**Mytilus galloprovincialis MGAL_10B042352 – Protein disulfide-isomerase [A0A8B6BL85]**

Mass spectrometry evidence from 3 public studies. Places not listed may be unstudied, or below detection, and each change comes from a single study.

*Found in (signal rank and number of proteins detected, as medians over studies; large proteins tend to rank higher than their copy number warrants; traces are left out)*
- oocytes	no. 92 of 2700 (1 study)
- gill	no. 210 of 3600 (1 study)
- hemocytes	no. 500 of 1100 (1 study)